== Arap1 – Arf-GAP with Rho-GAP domain, ANK repeat and PH domain-containing protein 1, Mus musculus [Q4LDD4] ==

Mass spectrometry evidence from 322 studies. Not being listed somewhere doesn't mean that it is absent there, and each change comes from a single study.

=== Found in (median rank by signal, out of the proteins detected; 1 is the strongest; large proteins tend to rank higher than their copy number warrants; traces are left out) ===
- Hoxb8-derived neutrophils; #360 of 3900 (1 study)
- blood myeloid cells; #690 of 6000 (1 study)
- C2C12 cells; #840 of 7200 (1 study)
- B cells; #820 of 6000 (3 studies, 580 to 1000)
- N9 microglia; #850 of 6300 (1 study)
- spleen B cells; #830 of 5900 (2 studies, 770 to 880)
- activated B cells; #1100 of 7800 (2 studies, 710 to 1400)
- monocytic MDSCs; #560 of 1900 (1 study)
- preosteoclasts; #970 of 5600 (1 study)
- bone marrow neutrophils; #830 of 4000 (3 studies, 730 to 1200)
- cortical astrocytes; #1200 of 6500 (1 study)
- bone marrow monocytes; #980 of 4100 (1 study)
- intestinal crypts; #1000 of 4100 (1 study)
- synovial fluid cells; #910 of 3100 (1 study)
- spleen; #1300 of 6300 (12 studies, middle half 1100 to 2100)
- spinal cord macrophages; #1500 of 8400 (1 study)
- Hoxb8 progenitor cells; #1200 of 4800 (1 study)
- skin fibroblasts; #1300 of 5400 (1 study)
- peritoneal mast cells; #1200 of 4700 (1 study)
- Hoxb8-derived macrophages; #1300 of 5100 (2 studies, 1200 to 1400)
- peritoneal exudate cells; #1300 of 4700 (1 study)
- bone marrow-derived dendritic cells; #1100 of 3200 (1 study)
- osteoclasts; #1100 of 3400 (1 study)
- AML cells; #1500 of 5600 (1 study)
- forepaw; #1100 of 3500 (1 study)
- sciatic nerve; #1600 of 6700 (4 studies, 1100 to 2000)
- bone marrow-derived macrophages; #1200 of 3600 (13 studies, middle half 800 to 1400)
- dorsal root ganglion macrophages; #850 of 1900 (1 study)
- skin; #1500 of 5500 (2 studies, 1300 to 1700)
- lung neutrophils; #1300 of 4000 (2 studies, 960 to 1600)
- ovary; #1700 of 6900 (2 studies, 1600 to 1900)
- RAW264.7 cells; #1600 of 5100 (4 studies, 1200 to 2300)
- pancreatic epithelial cells; #1700 of 5400 (1 study)
- immortalized bone marrow-derived macrophages; #1500 of 4400 (5 studies, 1300 to 2700)
- bone marrow; #2100 of 7600 (2 studies, 1500 to 2700)
- 3T3-L1 adipocytes; #1300 of 3000 (1 study)
- muscle; #1400 of 3500 (1 study)
- macrophages; #1800 of 5500 (2 studies, 1100 to 2600)
- podocytes; #2100 of 7400 (1 study)
- liver sinusoidal endothelial cells; #2000 of 6500 (1 study)
- pericytes; #1700 of 5000 (1 study)
- naive CD4+ T cells; #1700 of 4500 (1 study)
- lung; #1900 of 5800 (17 studies, middle half 1300 to 2200)
- blood progenitor cells; #2300 of 8300 (1 study)
- IMG microglial cells; #2300 of 7700 (2 studies, 1900 to 2600)
- NSC-34 cells; #2100 of 6300 (1 study)
- J774A.1 cells; #2100 of 5900 (1 study)
- ML-1 cells; #2300 of 7000 (1 study)
- blood basophils; #1700 of 3700 (1 study)
- MIN6 cells; #2500 of 8300 (1 study)
- peritoneal macrophages; #2300 of 6800 (1 study)
- subcutaneous white adipose tissue; #2200 of 6100 (3 studies, 2000 to 2500)
- bone marrow-derived macrophages (Mus musculus with Mycobacterium avium); #1300 of 2100 (1 study)
- microglia; #2200 of 6000 (9 studies, middle half 2000 to 3400)
- glomeruli; #2800 of 9700 (1 study)
- blood plasma; #1400 of 2400 (1 study)
- back skin; #1700 of 3600 (1 study)
- large intestine; #2500 of 7300 (1 study)
- calvaria; #2000 of 4600 (1 study)
- cultured microglia; #2400 of 7000 (1 study)
- nucleus pulposus; #1900 of 4300 (1 study)
- marginal zone B cells; #2100 of 4900 (1 study)
- preMegE bone marrow progenitors; #1900 of 4200 (1 study)
- splenic marginal zone B cells; #2100 of 4900 (1 study)
- gonadal white adipocytes; #2600 of 7600 (1 study)
- colon; #2700 of 8200 (4 studies, 1100 to 4600)
- cecal submucosal edema; #1400 of 2100 (1 study)
- CD4+ T cells; #2500 of 7100 (7 studies, 1200 to 4900)
- astrocytes; #2500 of 6800 (2 studies, 740 to 4200)
- prefrontal cortex; #2300 of 5700 (2 studies, 1800 to 2900)
- BV-2 cells; #2600 of 7100 (2 studies, 1700 to 3500)
- lung tumor; #2300 of 5500 (1 study)
- induced regulatory T cells; #1900 of 3800 (1 study)
- stomach; #2700 of 7700 (3 studies, 2100 to 3900)
- gonadal adipose tissue; #2500 of 6400 (1 study)
- forearm bone; #2500 of 6400 (1 study)
- cortical GFP-negative cells; #2100 of 4700 (1 study)
- natural killer cells; #2100 of 4600 (2 studies, 1600 to 2600)
- T cells; #2600 of 6800 (2 studies, 2000 to 3200)
- paw skin; #2700 of 6900 (2 studies, 2600 to 2700)
- bone marrow pro/pre-B cells; #2100 of 4200 (1 study)
- diaphragm; #2500 of 6100 (1 study)
- visceral adipose tissue; #2600 of 6400 (2 studies, 2200 to 2900)
- lymph node T cells; #2700 of 7000 (1 study)
- lineage-negative bone marrow cells; #2100 of 4000 (1 study)
- pelvis; #2600 of 6100 (1 study)
- lymph node fibroblastic reticular cells; #1700 of 2800 (1 study)
- proximal colon; #2500 of 5900 (1 study)
- splenic red pulp macrophages; #2600 of 6400 (1 study)
- spermatogonia; #2800 of 7300 (1 study)
- liver endothelial cells; #2100 of 4100 (1 study)
- hematopoietic progenitor cells; #2700 of 6600 (1 study)
- preCFU-E bone marrow progenitors; #2200 of 4400 (1 study)
- distal colon; #2600 of 6000 (1 study)
- activated splenocytes; #2400 of 5000 (1 study)
- activated CD4+ T cells; #2300 of 4600 (2 studies, 1700 to 2900)
- femur; #2700 of 6200 (1 study)
- testis; #3200 of 8900 (2 studies, 2400 to 4100)
- bone marrow-derived dendritic cells (Mus musculus with Murine coronavirus); #1700 of 2600 (1 study)
- dorsal root ganglion; #3000 of 7900 (3 studies, 2200 to 3600)
- B16-F10 cells; #2900 of 7400 (1 study)
- anterior presomitic mesoderm; #3000 of 7500 (1 study)
- spinal cord neural stem cells; #2500 of 5400 (1 study)
- Th2 cells; #2900 of 7200 (2 studies, 2800 to 3000)
- forebrain; #3000 of 7600 (1 study)
- striatum; #3300 of 8800 (1 study)
- embryonic fibroblasts; #2800 of 6400 (12 studies, middle half 2500 to 4100)
- fetal liver HSPCs; #2200 of 3800 (1 study)
- bone marrow inflammatory monocytes; #2900 of 6700 (1 study)
- cytotoxic T cells; #2900 of 6600 (5 studies, 1700 to 3000)
- E0771 cells; #2800 of 6000 (1 study)
- subcutaneous adipose tissue; #2900 of 6200 (2 studies, 2100 to 3600)
- somites; #3200 of 7500 (1 study)
- BMA3.1A7 cells; #2800 of 5500 (1 study)
- mast cells; #3000 of 6600 (1 study)
- small intestine; #2900 of 6000 (2 studies, 2000 to 3800)
- thoracic aorta; #3400 of 7900 (1 study)
- liver; #2900 of 6000 (37 studies, middle half 2700 to 3500)
- colon epithelial cells; #3200 of 7300 (2 studies, 2100 to 4400)
- posterior presomitic mesoderm; #3300 of 7400 (1 study)
- aorta; #2500 of 4200 (2 studies, 2400 to 2500)
- immortalized macrophages; #2700 of 4900 (1 study)
- CD8+ T cells; #3200 of 6800 (9 studies, middle half 2700 to 3900)
- kidney glomerulus; #3600 of 8800 (1 study)
- cerebellum; #3100 of 6300 (6 studies, 680 to 4100)
- MutuDC cells; #3100 of 6400 (1 study)
- pancreatic islets; #3600 of 8400 (3 studies, 2700 to 4600)
- spleen T cells; #2300 of 3300 (1 study)
- kidney; #3300 of 6700 (8 studies, middle half 2500 to 3600)
- calvarial osteoblasts; #2800 of 4800 (1 study)
- alveolar type 2 cells; #2400 of 3700 (1 study)
- γδT17 cells; #3100 of 6100 (1 study)
- epididymal white adipose tissue; #3000 of 5500 (4 studies, 2700 to 3600)
- lung fibroblasts; #3400 of 7100 (1 study)
- naive CD8+ T cells; #2800 of 4700 (2 studies, 2500 to 3100)
- heart; #3300 of 6500 (3 studies, 1700 to 3500)
- ileum; #3200 of 6100 (1 study)
- iKras PDAC cells; #3000 of 5100 (1 study)
- adipose tissue; #3400 of 6500 (1 study)
- glomerular endothelial cells; #2700 of 4000 (1 study)
- bEnd.3 cells; #3100 of 5300 (2 studies, 2600 to 3600)
- embryonic stem cells; #3400 of 6400 (7 studies, 280 to 4600)
- muscle stem cells; #3500 of 6900 (1 study)
- Hepa 1-6 cells; #3400 of 6100 (2 studies, 3100 to 3600)
- cerebral cortex; #4000 of 8600 (1 study)
- mini-oocytes; #3400 of 6000 (1 study)
- Th17 cells; #3400 of 6000 (1 study)
- lung adenocarcinoma cells; #3300 of 5500 (1 study)
- brain; #3900 of 7500 (10 studies, middle half 3500 to 4100)
- fibroblasts; #3600 of 6400 (2 studies, 3300 to 4000)
- MEF cells; #3300 of 5100 (1 study)
- brown adipose tissue; #3500 of 5700 (4 studies, 990 to 4100)
- midbrain; #3300 of 5100 (1 study)
- retina; #4000 of 7300 (1 study)
- B16 cells; #3500 of 5600 (1 study)
- thalamus; #4400 of 8800 (1 study)
- hypothalamus; #3800 of 6300 (1 study)
- cancer-associated fibroblasts; #3500 of 5500 (1 study)
- cardiomyocytes; #3500 of 5500 (1 study)
- tenocytes; #3800 of 6200 (1 study)
- left atrium; #3500 of 5300 (2 studies, 3400 to 3700)
- glomerulus; #3800 of 6200 (2 studies, 3600 to 4100)
- thymus; #4300 of 7900 (2 studies, 3700 to 5000)
- heart left ventricle; #3500 of 5100 (1 study)
- skeletal muscle; #4300 of 7500 (2 studies, 3100 to 5500)
- hippocampus; #4500 of 8400 (1 study)
- right atrium; #3700 of 5500 (2 studies, 3600 to 3800)
- NIH-3T3 cells; #4000 of 6200 (2 studies, 3800 to 4300)
- intestinal epithelial cells; #4400 of 7300 (1 study)
- intestine; #4600 of 7800 (2 studies, 4300 to 5000)
- brain endothelial cells; #4500 of 7200 (1 study)
- embryo head; #4800 of 7400 (1 study)
- neuroblastoma tumor; #5200 of 8200 (2 studies, 4200 to 6200)
- pancreas; #5000 of 7400 (2 studies, 4600 to 5300)
- hepatoma cells; #5700 of 8600 (1 study)

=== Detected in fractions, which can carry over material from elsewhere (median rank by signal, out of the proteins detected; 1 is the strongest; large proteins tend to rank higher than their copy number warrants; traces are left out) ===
- bone marrow, cytoplasm; #750 of 7300 (1 study)
- primary myoblasts, cytoplasm; #570 of 3800 (1 study)
- C2C12 cells, cytoplasm; #960 of 6900 (1 study)
- RAW264.7 cells, phagosomes; #610 of 2800 (1 study)
- bone marrow neutrophils, neutrophil extracellular traps; #900 of 4600 (1 study)
- bone marrow, membranes; #1400 of 8500 (1 study)
- bone marrow neutrophils, neutrophil extracellular traps (Mus musculus with SFTS virus); #1100 of 4200 (1 study)
- brain endothelial cells, extracellular vesicles; #1200 of 4900 (1 study)

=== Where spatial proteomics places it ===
- nucleus (UniProt gives cytoplasm and Golgi); liver

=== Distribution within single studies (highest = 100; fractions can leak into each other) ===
- spleen 100, lung 26, thymus 20
- cultured microglia 100, BV-2 cells 54, microglia 50
- spleen 100, lung 78, bone marrow 77, subcutaneous white adipose tissue 51, down to brain 22
- sciatic nerve 100, paw skin 45, dorsal root ganglion 41, dorsal spinal cord 10

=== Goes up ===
- Emc3 knockout vs floxed control [brown adipose tissue of mice]: 1.7× (n=3)
- day 3 vs day 0 of reprogramming, wild-type [mouse embryonic fibroblasts and early iPSC colonies during reprogramming with Yamanaka factors]: 3× (n=3)
- day 3 vs day 0 of reprogramming, CYLD-deficient [mouse embryonic fibroblasts and early iPSC colonies during reprogramming with Yamanaka factors]: 3.3× (n=3)
- Yamanaka factor induction (i4F-NES) vs control [cortex of E15.5 mouse embryos]: quantified only in Yamanaka factors (n=4)
- 8 weeks high-fat diet vs 8 weeks regular chow [epididymal visceral white adipose tissue of mice]: 5.1× (n=5)
- 4 weeks high-fat diet then 4 weeks chow vs 8 weeks regular chow [epididymal visceral white adipose tissue of mice]: 3.5× (n=5)
- 50 nM rapamycin (40 h) vs DMSO in Elp3 knockout cells [mouse EPP2 pancreatic cancer cells with doxycycline-induced Cas9]: 1.6× (n=5)
- medium from Atg7 knockout adipocytes vs medium from wild type adipocytes, both on high-fat diet [medium conditioned for 24 h by gonadal white adipose tissue adipocytes from high-fat-diet-fed mice]: 1.5× (n=4)
- cardiac-specific Cox10 knockout vs wild type [heart of young mice]: 1.3× (n=5)
- day 4 neutrophils vs day 0 progenitors, control cells [neutrophils differentiated from mouse Hoxb8 cells for 4 days vs mouse Hoxb8 cell-derived progenitors, before differentiation]: 4.5× (n=3)
- LPS (24 h) vs untreated, in wild type cells [immortalized adult-derived mouse microglial (IMG) cells]: 2.1× (n=3)
- LPS (24 h) vs untreated, in Kdm5b knockout cells [immortalized adult-derived mouse microglial (IMG) cells]: 2× (n=3)
- Pam3CSK4 (100 ng/mL, 6 h) vs untreated [immortalized bone-marrow-derived macrophages from mice]: 2.5× (n=3)
- extracellular Kdo2-lipid A (1 ng/mL, 24 h) vs untreated [immortalized bone-marrow-derived macrophages from mice]: 1.8× (n=3)
- transfected Kdo2-lipid A (1 ng/mL, 24 h) vs untreated [immortalized bone-marrow-derived macrophages from mice]: 1.8× (n=3)
- Pam3CSK4 priming then transfected Kdo2-lipid A vs untreated [immortalized bone-marrow-derived macrophages from mice]: 2.9× (n=3)
- Pam3CSK4 priming then transfected lipid IVa vs untreated [immortalized bone-marrow-derived macrophages from mice]: 2.2× (n=3)
- unilateral ureteral obstruction vs sham operation [kidney of adult mice]: quantified only in UUO (n=5)
- ischemia-reperfusion injury vs sham, both on control diet [kidney of male mice]: 1.7× (n=3)
- liver-specific Uox knockout vs control [kidney of mice with hepatocyte-specific Uox deletion and control mice]: 2.1× (n=6)
- hepatocyte-specific Atg7 knockout vs control [cytoplasmic fraction of livers from 3-month-old C57BL/6 mice]: 1.8×
- Neisseria OMVs (50 µg/mL, 24 h) vs PBS [mouse macrophages in culture]: 1.8× (n=3)
- tirapazamine-resistant subline (kept in 5 µM tirapazamine) vs parental line [mouse MH22a hepatoma cells]: 1.4× (n=3)
- LPS vs untreated, in ROSA control knockout cells [RAW264.7-Dox-Cas9 mouse macrophage cells with Cas9 induced by doxycycline]: 1.6× (n=3)
- Pkp2 conditional knockout vs control [right ventricle of mice]: 1.7× (n=5)
- high-fat diet, L-NAME and chronic hypoxia vs standard chow diet [right ventricle of adult mice]: 1.5× (n=4)
- chronic hypoxia vs standard chow diet (normoxia) [right ventricle of adult mice]: 1.5× (n=4)
- 4 weeks vs 1 week of age [spleen of C57BL/6J mice]: 1.5× (n=10)

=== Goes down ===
- Lactobacillus reuteri lysate vs untreated, day 2 of differentiation [3T3-L1 adipocytes differentiated in culture]: 1.5× (n=4)
- LPS + IL-4 stimulation vs naive [primary B cells from mouse lymph nodes, activated in culture]: 1.9× (n=3)
- activated vs naive [primary B cells from mouse lymph nodes]: 1.8× (n=3)
- LPS and IL-4 (24 h) vs naive [CD19+ B cells sorted from lymph nodes of adult C57BL/6 mice]: 1.8× (n=3)
- anti-CD40 (40 h) vs naive [B cells purified from lymph nodes of adult C57BL/6 mice]: 1.8× (n=3)
- anti-CD40 + IL-4 (40 h) vs naive [B cells purified from lymph nodes of adult C57BL/6 mice]: 2.5× (n=3)
- anti-IgM (40 h) vs naive [B cells purified from lymph nodes of adult C57BL/6 mice]: 4.3× (n=3)
- anti-IgM + anti-CD40 (40 h) vs naive [B cells purified from lymph nodes of adult C57BL/6 mice]: 4.5× (n=3); this study has 2 more such comparisons
- sorafenib vs DMSO [C2C12 mouse myotubes]: 1.6× (n=3)
- CD3/CD28 stimulation for 48 h vs not stimulated, Foxk1 knockout [CD8+ T cells from wild-type mice]: 1.7× (n=4)
- DSS colitis day 80 vs healthy [decellularized extracellular matrix of colon from mice]: 2.1× (n=5)
- wild-type C. rodentium-attached cells (6 dpi) vs uninfected [EpCAM+ colonic epithelial cells sorted from distal colon of C57BL/6 mice]: 1.4× (n=3)
- CRM12 C. rodentium-attached cells (6 dpi) vs uninfected [EpCAM+ colonic epithelial cells sorted from distal colon of C57BL/6 mice]: 1.6× (n=3)
- CYLD-deficient vs wild-type, day 4 of reprogramming [mouse embryonic fibroblasts and early iPSC colonies during reprogramming with Yamanaka factors]: 1.6× (n=3)
- 48 h vs 0 h [mouse embryonic stem cell-derived gastruloids]: 2.5× (n=3)
- 96 h vs 0 h [mouse embryonic stem cell-derived gastruloids]: 1.9× (n=3)
- Alpk3 W1538X mutant (control AAV9) vs wild type [hearts of adult C57BL/6J mice]: 1.9× (n=5)
- 4 weeks vs 1 week of age [kidney of C57BL/6J mice]: 3.9× (n=10)
- liver-specific Lonp1 knockout vs wild type [liver of mice]: 1.7× (n=3)
- osmotic stress (sucrose 450 mosm/L, 24 h) vs control medium, both mock transfected [mouse embryonic fibroblast (MEF) cells]: 1.9× (n=5)
- osmotic stress (sucrose 450 mosm/L, 24 h) vs control medium, both Bpgm knockdown [mouse embryonic fibroblast (MEF) cells]: 1.6× (n=5)
- homozygous R349P desmin knock-in vs wild type, type I fibers [laser-microdissected type I fibers of soleus and tibialis anterior muscle from mice]: quantified only in WT type I (n=3)
- homozygous R349P desmin knock-in vs wild type, type IIa fibers [laser-microdissected type IIa fibers of soleus and tibialis anterior muscle from mice]: 2.7× (n=3)
- corneal abrasion (18 h) vs basal, in Pax6+/+ mice [tears of adult female mice]: 2.1× (n=5)

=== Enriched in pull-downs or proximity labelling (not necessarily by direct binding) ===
- astrocyte TurboID pull-down vs tdTomato control pull-down, both PBS-injected [streptavidin pull-downs of biotinylated proteins from cortex of adult mice with astrocyte-specific AAV expression]: quantified only in TurboID PBS (n=3)
- BirA*-β-Pix proximity labelling vs BirA* control [streptavidin pull-downs of biotinylated proteins from mouse im-PSC-C2 pancreatic fibroblasts]: quantified only in β-Pix bait (n=3)
- BIN1 isoform 1-TurboID vs cytosolic TurboID proximity labeling [streptavidin pull-downs of TurboID-biotinylated proteins from mouse N2a neuroblastoma cells stably expressing TurboID, labelled with 50 µM biotin for 30 min]: 3.5× (n=3)

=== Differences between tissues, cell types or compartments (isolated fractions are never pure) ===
- dorsal spinal cord vs dorsal root ganglia [Mus musculus]: 4.2× lower (n=6)
- kidney vs liver, ZT4 [Mus musculus nuclear extract]: 2× lower (n=3)
- kidney vs liver, ZT7 [Mus musculus nuclear extract]: 2.1× lower (n=3)
- liver vs brain [Mus musculus]: 1.6× higher (n=2)
- lung vs liver, ZT7 [Mus musculus nuclear extract]: 2.4× higher (n=3)
- podocytes vs endothelial cells [Mus musculus]: quantified only in endothelial (n=5)
- thymus vs spleen [Mus musculus]: 4.9× lower (n=3)

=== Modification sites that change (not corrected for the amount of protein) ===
- S1437 phosphorylation (Q4LDD4): insulin stimulation vs no insulin, both untreated [3T3-L1 adipocytes differentiated in culture from fibroblasts]: 1.9× lower (n=4)
- S210 phosphorylation (Q4LDD4): Fgfr2 lacking exon 18 overexpression vs GFP [mouse NMuMG mammary epithelial cells stably expressing the indicated construct]: 2× higher (n=4)
- S232 phosphorylation (Q4LDD4): ruxolitinib and EPO vs EPO alone, wild-type JAK2 [mouse Ba/F3 pro-B cells expressing JAK2]: quantified only in WT EPO (n=4)
- S232 phosphorylation (Q4LDD4): Fgfr2 lacking exon 18 overexpression vs GFP [mouse NMuMG mammary epithelial cells stably expressing the indicated construct]: 2.3× higher (n=4)
- S232 phosphorylation (Q4LDD4): Fgfr2 lacking exon 18 fused to Bicc1 vs full-length Fgfr2 fused to Bicc1 [mouse NMuMG mammary epithelial cells stably expressing the indicated construct]: 1.7× higher (n=3)
- Y234 phosphorylation (Q4LDD4): dexamethasone vs untreated, both insulin-stimulated [mouse 3T3-L1 adipocytes differentiated in culture]: 2× lower (n=4)
- Y234 phosphorylation (Q4LDD4): dexamethasone vs untreated, both unstimulated [mouse 3T3-L1 adipocytes differentiated in culture]: 1.8× lower (n=4)
- Y739 phosphotyrosine (Q4LDD4): Fgfr2 lacking exon 18 vs full-length Fgfr2 [mouse NMuMG mammary epithelial cells stably expressing the indicated construct]: 2.8× higher (n=3)